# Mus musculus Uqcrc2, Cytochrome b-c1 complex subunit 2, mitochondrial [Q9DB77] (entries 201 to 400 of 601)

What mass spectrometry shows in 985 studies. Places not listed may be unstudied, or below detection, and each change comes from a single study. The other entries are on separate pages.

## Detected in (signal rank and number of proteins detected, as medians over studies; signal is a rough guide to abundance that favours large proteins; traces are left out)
T cells — #390 of 5100 (4 studies, 150 to 800)
mIMCD-3 cells — #390 of 5100 (2 studies, 310 to 470)
posterior presomitic mesoderm — #470 of 7400 (1 study)
preosteoclasts — #410 of 5600 (1 study)
Hoxb8-FL cells — #280 of 2600 (1 study)
microglia — #420 of 5600 (10 studies, middle half 260 to 460)
forebrain — #380 of 4700 (2 studies, 280 to 480)
cortical astrocytes — #350 of 3900 (2 studies, 250 to 440)
abscess interface (Mus musculus with Staphylococcus aureus) — #260 of 2200 (1 study)
germinal vesicle oocytes — #340 of 3800 (2 studies, 270 to 420)
aortic arch — #230 of 1700 (3 studies, 77 to 340)
epididymal white adipose tissue — #390 of 4800 (5 studies, 160 to 700)
preMegE bone marrow progenitors — #370 of 4200 (1 study)
B16 cells — #430 of 5600 (1 study)
sublingual gland — #360 of 3900 (1 study)
intestine — #450 of 6000 (4 studies, 75 to 1200)
bone marrow-derived dendritic cells — #310 of 2900 (2 studies, 180 to 430)
lymph node fibroblastic reticular cells — #300 of 2800 (1 study)
Th17 cells — #400 of 4600 (2 studies, 370 to 420)
spleen — #480 of 6600 (11 studies, middle half 330 to 540)
lineage-negative bone marrow cells — #380 of 4000 (1 study)
dorsal root ganglion macrophages — #260 of 1900 (1 study)
muscle satellite cells — #310 of 2700 (1 study)
head — #460 of 5800 (1 study)
bone marrow — #410 of 4400 (4 studies, 200 to 640)
lung endothelial cells — #180 of 900 (1 study)
metaphase II oocytes — #250 of 1600 (1 study)
Hoxb8-derived neutrophils — #390 of 3900 (1 study)
embryo — #460 of 5400 (2 studies, 380 to 540)
tendon — #340 of 3000 (2 studies, 140 to 550)
retinal progenitor cells — #440 of 4700 (1 study)
lacrimal gland — #240 of 1500 (1 study)
neuroblastoma tumor — #580 of 8200 (2 studies, 580 to 590)
macrophages — #480 of 5500 (2 studies, 300 to 650)
J774A.1 cells (Mus musculus with Mycobacterium smegmatis) — #140 of 430 (1 study)
embryonic heart ventricle — #140 of 500 (1 study)
gastruloids — #460 of 5000 (1 study)
RAW264.7 cells (Mus musculus with Streptococcus suis) — #350 of 2800 (1 study)
morula — #330 of 2400 (4 studies, 240 to 1200)
B cells — #520 of 6000 (3 studies, 210 to 1400)
Th2 cells — #570 of 7200 (2 studies, 480 to 650)
splenic CD4+ T cells — #280 of 1700 (1 study)
8-cell embryo — #290 of 1900 (4 studies, 230 to 320)
4-cell embryo — #280 of 1700 (4 studies, 250 to 340)
Hoxb8 progenitor cells — #470 of 4800 (1 study)
cortical projection neurons — #260 of 1400 (1 study)
NCU10K cells — #410 of 3600 (1 study)
oocytes and preimplantation embryos — #360 of 2600 (1 study)
MEF cells — #500 of 5100 (1 study)
inhibitory forebrain neurons — #430 of 3800 (1 study)
ovary — #580 of 6900 (2 studies, 370 to 800)
Hoxb8-derived macrophages — #510 of 5100 (2 studies, 320 to 700)
1-cell embryo — #320 of 2000 (2 studies, 280 to 360)
cytotoxic T cells — #580 of 6600 (5 studies, 550 to 740)
bEnd.3 cells — #520 of 5300 (2 studies, 490 to 560)
pre-B cells — #390 of 3000 (2 studies, 360 to 420)
lung — #510 of 5000 (21 studies, middle half 330 to 610)
RAW264.7 cells — #500 of 4900 (5 studies, 170 to 920)
lung neutrophils — #460 of 4000 (2 studies, 370 to 540)
ileum (Mus musculus with Schistosoma mansoni) — #240 of 1100 (1 study)
N9 microglia — #580 of 6300 (1 study)
Paneth cells — #500 of 4600 (1 study)
T-cell blasts — #470 of 4100 (1 study)
LLC cells — #550 of 5500 (1 study)
2-cell embryo — #320 of 1800 (2 studies, 260 to 380)
C2C12 myotubes — #460 of 3700 (4 studies, 280 to 800)
pluripotent stem cells — #630 of 7000 (1 study)
embryonic stem cells — #530 of 4900 (26 studies, middle half 400 to 710)
GT1-7 cells — #470 of 3700 (1 study)
Ba/F3 cells — #540 of 4900 (3 studies, 450 to 1000)
blood basophils — #470 of 3700 (1 study)
neural progenitor cells — #490 of 4000 (2 studies, 310 to 670)
C2C12 cells — #610 of 6100 (2 studies, 560 to 660)
liver endothelial cells — #500 of 4100 (1 study)
tail tendon — #380 of 2300 (1 study)
iKras PDAC cells — #570 of 5100 (1 study)
cone photoreceptors — #260 of 1100 (1 study)
bone marrow pro/pre-B cells — #520 of 4200 (1 study)
spinal cord stem cell cultures — #570 of 4900 (1 study)
visceral adipose tissue — #650 of 6300 (2 studies, 170 to 1100)
muscle stem cells — #630 of 5900 (2 studies, 360 to 910)
cecal submucosal edema — #380 of 2100 (1 study)
bone marrow inflammatory monocytes — #680 of 6700 (1 study)
embryo head — #720 of 7400 (1 study)
cardiac endothelial cells — #390 of 2100 (1 study)
CT26 cells — #390 of 2100 (1 study)
activated splenocytes — #600 of 5000 (1 study)
Pfa1 cells — #540 of 4100 (1 study)
AML12 cells — #550 of 4100 (3 studies, 330 to 580)
kidney glomerulus — #800 of 8800 (1 study)
RIL-175 cells — #380 of 1900 (1 study)
BV-2 cells — #690 of 6000 (5 studies, 310 to 900)
intestinal crypts — #560 of 3800 (2 studies, 400 to 720)
MH22a cells — #730 of 6300 (1 study)
γδT17 cells — #720 of 6100 (1 study)
lymph node T cells — #770 of 7000 (1 study)
induced regulatory T cells — #570 of 3800 (1 study)
Hepa 1-6 cells — #740 of 6100 (2 studies, 650 to 830)
embryonic fibroblasts — #660 of 4800 (26 studies, middle half 500 to 890)
Paneth cells (Mus musculus with Salmonella enterica) — #650 of 4600 (1 study)
calvarial osteoblasts — #670 of 4800 (1 study)
lens — #540 of 3100 (2 studies, 440 to 640)
KP-1 cells — #610 of 3600 (1 study)
oocytes — #460 of 2000 (8 studies, middle half 310 to 620)
NIH-3T3 cells — #690 of 4600 (8 studies, middle half 470 to 760)
pelvis — #820 of 6100 (1 study)
skin — #560 of 2600 (4 studies, 400 to 560)
MPC3 cells — #550 of 2500 (1 study)
monocytic MDSCs — #480 of 1900 (1 study)
hematopoietic stem cells — #440 of 1500 (3 studies, 340 to 480)
full-grown oocytes — #640 of 3200 (2 studies, 350 to 930)
forearm bone — #910 of 6400 (1 study)
rod photoreceptors — #380 of 1100 (1 study)
CLU177 cells — #740 of 4100 (1 study)
tenocytes — #910 of 6200 (1 study)
reticulocytes — #520 of 2000 (1 study)
cerebral microvessels — #560 of 2300 (1 study)
pancreatic cancer cells — #990 of 7100 (1 study)
calvaria — #800 of 4600 (1 study)
bone marrow neutrophils — #730 of 3700 (4 studies, 370 to 1100)
pancreatic epithelial cells — #870 of 5400 (1 study)
bone marrow-derived macrophages — #710 of 3600 (13 studies, middle half 650 to 820)
immortalized bone marrow-derived macrophages — #800 of 4400 (5 studies, 460 to 1400)
bone marrow-derived macrophages (Mus musculus with Mycobacterium avium) — #560 of 2100 (1 study)
podocytes — #890 of 5500 (2 studies, 150 to 1600)
intestinal dendritic cells — #290 of 580 (1 study)
mini-oocytes — #950 of 6000 (1 study)
intestinal smooth muscle — #380 of 960 (1 study)
pericytes — #900 of 5000 (1 study)
BMA3.1A7 cells — #950 of 5500 (1 study)
KPK cells — #770 of 3700 (1 study)
mammary xenograft tumor (Homo sapiens with Mus musculus) — #1200 of 8100 (1 study)
lung fibroblasts — #1100 of 7100 (1 study)
bone marrow stromal cells — #380 of 800 (1 study)
femur — #820 of 3700 (2 studies, 470 to 1200)
urine — #610 of 2000 (1 study)
feces — #440 of 990 (1 study)
skin fibroblasts — #1000 of 5400 (1 study)
LSK hematopoietic stem and progenitor cells — #550 of 1500 (1 study)
hepatocellular carcinoma tumor — #470 of 1100 (1 study)
blood myeloid cells — #1100 of 6000 (1 study)
lung tumor-derived cells — #640 of 1800 (1 study)
neocortex — #1100 of 5100 (1 study)
cochlea — #570 of 1300 (1 study)
CGR8 cells — #1300 of 6000 (1 study)
activated T cells — #830 of 2300 (1 study)
ML-1 cells — #1500 of 7000 (1 study)
cornea — #620 of 1100 (1 study)
renal proximal tubule cells — #870 of 2000 (1 study)
pancreatic ductal adenocarcinoma xenograft (Homo sapiens with Mus musculus) — #1000 of 2800 (1 study)
cecal contents (microbial community with Mus musculus) — #830 of 1800 (1 study)
nucleus pulposus — #1300 of 4300 (1 study)
mast cells — #1600 of 6600 (1 study)
intestinal villus — #670 of 1000 (1 study)
midbrain — #1500 of 5100 (1 study)
3T3-L1 adipocytes — #1200 of 3000 (1 study)
saliva — #1100 of 2700 (1 study)
hepatoma cells — #2200 of 8600 (1 study)
Pfa1 embryonic fibroblasts — #1000 of 1900 (1 study)
E0771 cells — #2100 of 6000 (1 study)
synovial fluid — #1200 of 2000 (1 study)

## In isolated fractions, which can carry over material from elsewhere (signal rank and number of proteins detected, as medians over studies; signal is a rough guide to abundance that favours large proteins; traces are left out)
heart, membranes — #17 of 3800 (2 studies, 11 to 23)
kidney tubular epithelial cells, mitochondria — #12 of 1400 (1 study)
striatum, synaptic mitochondria — #11 of 1000 (1 study)
brain and spinal cord, myelin — #25 of 4400 (1 study)
heart, integral membranes — #13 of 1100 (1 study)
heart, mitochondria — #14 of 890 (16 studies, middle half 12 to 22)
brown adipose tissue, mitochondria — #19 of 1100 (7 studies, 4 to 36)
prefrontal cortex, synaptic membranes — #33 of 3100 (1 study)
kidney, mitochondria — #21 of 1100 (2 studies, 13 to 29)
hippocampus, autophagic vesicles — #28 of 1800 (1 study)
cerebellum, synaptic membranes — #37 of 3000 (1 study)
brain, mitochondria — #33 of 2400 (3 studies, 18 to 47)
hippocampus, synaptic membranes — #37 of 2900 (1 study)
intestinal organoids, mitochondria — #42 of 2700 (1 study)
synaptosomes — #39 of 2300 (2 studies, 31 to 47)
skeletal muscle, mitochondria — #15 of 340 (3 studies, 7 to 17)
striatum, synaptic membranes — #44 of 2700 (2 studies, 43 to 44)
heart, decellularized extracellular matrix — #44 of 2600 (1 study)
heart, amyloid fibrils — #16 of 310 (1 study)
kidney, integral membranes — #42 of 1700 (1 study)
inferior colliculus, synaptosome-enriched P2 fraction — #71 of 4700 (1 study)
cerebral cortex, synaptosomes — #87 of 6400 (2 studies, 83 to 91)
kidney, extracted fraction — #55 of 2300 (1 study)
striatum synaptosomes, synaptosomes — #58 of 2500 (1 study)
skeletal muscle, integral membranes — #39 of 1100 (1 study)
retina photoreceptor segments, photoreceptor segments — #66 of 3000 (1 study)
frontal cortex, synaptosomes — #67 of 3000 (1 study)
liver, mitochondria — #53 of 1600 (9 studies, middle half 42 to 59)
brain, mitochondrial-derived vesicles — #24 of 330 (1 study)
brown adipocytes, mitochondria — #77 of 3200 (1 study)
heart left ventricle, soluble fraction — #85 of 3800 (1 study)
hippocampus, synaptosomes — #90 of 3900 (6 studies, 51 to 150)
cortical neuron soma, soma — #110 of 5800 (1 study)
cerebral cortex, synaptic membranes — #49 of 1100 (1 study)
liver, membranes — #96 of 3500 (1 study)
gastrocnemius muscle, soluble fraction — #110 of 4300 (1 study)
brain, synaptosomes — #70 of 1800 (1 study)
embryonic stem cells, nucleus — #140 of 6700 (1 study)
brain, synaptic vesicles — #97 of 3100 (1 study)